**emrA – Multidrug export protein EmrA in Escherichia coli**

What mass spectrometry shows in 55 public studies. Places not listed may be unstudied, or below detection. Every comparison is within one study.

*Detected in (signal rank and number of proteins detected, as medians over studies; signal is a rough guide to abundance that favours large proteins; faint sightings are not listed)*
cultured cells (Escherichia coli with Escherichia virus T7)  #500 of 2700 (1 study)
cultured cells  #810 of 1900 (43 studies, middle half 690 to 960)
cultured cells (Escherichia coli with Piromyces finnis)  #780 of 1600 (1 study)
biofilm  #1000 of 2100 (2 studies, 1000 to 1100)
cultured cells (Escherichia coli with Escherichia phage hildybeyeler)  #1600 of 2400 (1 study)

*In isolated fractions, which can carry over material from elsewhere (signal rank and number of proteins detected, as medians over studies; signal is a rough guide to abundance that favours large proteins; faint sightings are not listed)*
cultured cells, membrane vesicles, gradient fraction 4  #130 of 2000 (1 study)
cultured cells, membrane vesicles, gradient fraction 5  #140 of 2000 (1 study)
cultured cells, membrane vesicles, gradient fraction 6  #150 of 2000 (1 study)
cultured cells, membrane vesicles, gradient fraction 3  #160 of 1600 (1 study)
cultured cells, membrane vesicles, gradient fraction 7  #180 of 2000 (1 study)
cultured cells, membranes  #200 of 2000 (1 study)
cultured cells, outer membrane  #100 of 400 (1 study)
cultured cells, 40S particles  #170 of 1000 (1 study)
cultured cells, Tris/SDS-soluble fraction  #140 of 650 (1 study)
cultured cells, membrane vesicles, gradient fraction 11  #240 of 1900 (1 study)
cultured cells, membrane vesicles, gradient fraction 8  #250 of 2000 (1 study)
cultured cells, membrane vesicles  #230 of 1500 (1 study)
cultured cells, 50S ribosomal particles  #180 of 860 (1 study)
cultured cells, 30S ribosomal particles  #230 of 1000 (1 study)
cultured cells, 20S particles  #260 of 1100 (1 study)
cultured cells, insoluble fraction  #470 of 2000 (2 studies, 320 to 610)
cultured cells, protein aggregates  #590 of 2400 (1 study)

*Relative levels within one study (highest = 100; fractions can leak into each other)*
fractions of cultured cells: membrane vesicles, gradient fraction 4 100, membrane vesicles, gradient fraction 5 90, membrane vesicles, gradient fraction 3 83, membrane vesicles, gradient fraction 6 77, down to membrane vesicles 49
fractions of cultured cells: Tris/SDS-soluble fraction 100, Tris/Triton X-100-soluble fraction 46

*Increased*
biofilms of Escherichia coli strain Ec223; TMN vs water control: 1.8× (n=4)
Escherichia coli K-12 cells growing in LB; 90 min outgrowth vs stationary phase (0 min): 12× (n=2)
Escherichia coli MG1655 cultures grown to mid-log phase; rpoB H526Y mutant vs wild type: 1.5× (n=3)
Escherichia coli K-12 MG1655 cells grown in Gutnick minimal medium and nitrogen-starved for 24 h; hfq deletion vs wild type: 2.7× (n=3)
Escherichia coli ATCC 25922 grown to early stationary phase in Mueller-Hinton broth; nitroxoline-resistant mutant M1 vs wild type: 17× (n=4)
Escherichia coli ATCC 25922 grown to early stationary phase in Mueller-Hinton broth; nitroxoline-resistant mutant M7 vs wild type: 13× (n=4)
Escherichia coli ATCC 25922 grown to early stationary phase in Mueller-Hinton broth; nitroxoline-resistant mutant M10 vs wild type: 24× (n=4)
Escherichia coli ATCC 25922 cells grown in LB to early stationary phase; corramycin (0.125x MIC) vs DMSO: 1.5× (n=4)
Escherichia coli BW25113 cells grown in M9 minimal medium; glucose plus casamino acids vs glucose only, wild type: 1.5× (n=3)
Escherichia coli BW25113 cells grown in M9 minimal medium; glucose plus casamino acids vs glucose only, argR deletion: 1.6× (n=3)
Escherichia coli cells grown in M9 minimal medium; glucose plus casamino acids vs glucose only, strain LY177: quantified only in LY177 CAA (n=3)
Escherichia coli BW25113 cells grown in Mueller Hinton broth, exponential phase; tolC ybjP double deletion vs wild type, exponential phase: 2.9× (n=3)
Escherichia coli BW25113 cells grown in Mueller Hinton broth, stationary phase; tolC ybjP double deletion vs wild type, stationary phase: 1.8× (n=3)

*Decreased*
Escherichia coli K-12 cells; editing-deficient IleRS vs wild-type IleRS, both with clpB deletion and norvaline added: 1.5× (n=4)
Escherichia coli K-12 cells; norvaline added vs no addition, editing-deficient IleRS with clpB deletion: 1.6× (n=4)
Escherichia coli K12 cells recovered from titanium discs after 24 h; nanopillar surface NW-850-5 vs smooth titanium control surface: 3.8× (n=3)
uropathogenic Escherichia coli CFT073 cells grown in MOPS glucose minimal medium; fur deletion vs wild type, anaerobic growth: 2× (n=3)
Escherichia coli K-12 MG1655 cells grown in MOPS glucose minimal medium; fur deletion vs wild type, aerobic growth: 1.6× (n=3)
Escherichia coli K-12 MG1655 cultures; 5x rnpA49 amplification vs rnpA49 parent, both at 30 C: 1.4× (n=2)
Escherichia coli K-12 MG1655 cultures; 5x rnpA49 amplification vs rnpA49 parent, both at 40 C: 1.4× (n=2)
Escherichia coli BW25113 cells grown anaerobically in LB with nitrate; tusA deletion vs wild type: 2.4× (n=3)
Escherichia coli BW25113 cells grown anaerobically in LB with nitrate; mnmA deletion vs wild type: 2.2× (n=3)
Escherichia coli BLR(DE3) cells grown in Luria Bertani broth; stationary phase (22 h) vs exponential phase (3 h): 4.5× (n=5)
soluble fraction of E. coli delta metC cells grown in minimal medium to stationary phase; Resc4 expression vs natural metC expression: quantified only in metC soluble (n=3)

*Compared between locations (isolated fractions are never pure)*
Escherichia coli K-12 MG1655 cells grown in LB to early stationary phase; Tris/Triton X-100-soluble fraction vs Tris-soluble fraction: quantified only in Triton-soluble (n=3)
Escherichia coli K-12 MG1655 cells grown in LB to early stationary phase; Tris/SDS-soluble fraction vs Tris-soluble fraction: quantified only in SDS-soluble (n=3)